GLYMA_11G171400 – Asparagine synthetase [glutamine-hydrolyzing] in Glycine max

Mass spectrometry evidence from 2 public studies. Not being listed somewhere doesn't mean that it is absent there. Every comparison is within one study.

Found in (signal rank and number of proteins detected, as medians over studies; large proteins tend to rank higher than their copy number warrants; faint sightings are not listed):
radicle — rank 700 of 3100 (1 study)
root — rank 950 of 5500 (1 study)

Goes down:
flooding (2 days) vs non-flooded, in wild type — roots including hypocotyl of 4-day-old soybean seedlings, cultivar Enrei — 2× (n=3)
flooding (2 days) vs non-flooded, in mutant line — roots including hypocotyl of 4-day-old soybean seedlings, flooding-tolerant mutant line — 1.9× (n=3)